# Canis lupus SERPINC1 – Antithrombin-III [E2RES2]

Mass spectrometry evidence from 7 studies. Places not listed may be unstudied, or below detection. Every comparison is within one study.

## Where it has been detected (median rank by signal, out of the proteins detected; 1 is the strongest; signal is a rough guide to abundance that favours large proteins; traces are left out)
cerebrospinal fluid: rank 40 of 1000 (1 study)
blood plasma: rank 31 of 220 (1 study)
bone: rank 32 of 110 (1 study)
mammary tumor: rank 140 of 2000 (1 study)
mammary gland stroma: rank 64 of 160 (1 study)

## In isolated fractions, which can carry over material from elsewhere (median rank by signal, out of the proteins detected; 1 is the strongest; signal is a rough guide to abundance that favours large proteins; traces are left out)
cerebrospinal fluid, depleted of abundant proteins: rank 37 of 1100 (1 study)
blood serum, depleted of abundant proteins: rank 23 of 370 (1 study)
cerebrospinal fluid, SEC fraction 5: rank 61 of 1200 (1 study)
cerebrospinal fluid, extracellular vesicles: rank 110 of 1300 (1 study)
cerebrospinal fluid, SEC fraction 4: rank 120 of 1100 (1 study)
proximal colon, mucus: rank 310 of 3200 (1 study)
duodenum, mucus: rank 430 of 3300 (1 study)
cecum, mucus: rank 420 of 2700 (1 study)
ileum, mucus: rank 480 of 3100 (1 study)
distal colon, mucus: rank 520 of 3600 (1 study)
jejunum, mucus: rank 790 of 3500 (1 study)

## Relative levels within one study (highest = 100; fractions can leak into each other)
fractions of cerebrospinal fluid: depleted of abundant proteins 100, whole 79, SEC fraction 5 40, extracellular vesicles 18, down to SEC fraction 4 16

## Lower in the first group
laser-capture microdissected stroma of canine simple mammary carcinoma tissue; cancer-associated stroma vs matched normal stroma: 2x (n=14)

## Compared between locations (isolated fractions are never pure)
pooled cerebrospinal fluid from dogs; SEC fraction 3 (EV-enriched) vs intact CSF: 4.4x lower (n=3)
pooled cerebrospinal fluid from dogs; SEC fraction 3 vs SEC fraction 5: 2.7x lower (n=3)